SHexCer 18:0

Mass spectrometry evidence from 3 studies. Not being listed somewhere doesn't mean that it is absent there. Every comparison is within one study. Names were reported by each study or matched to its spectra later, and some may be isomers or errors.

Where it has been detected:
epididymal adipose tissue (Mus musculus)  1 study
cerebral cortex (Mus musculus)  1 study
liver (Mus musculus)  1 study
entorhinal cortex (Mus musculus)  1 study
primary visual cortex (Mus musculus)  1 study

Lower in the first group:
cerebral cortex of male C57BL/6J mice; aged (112 weeks) vs young (8 weeks): 3× (n=5)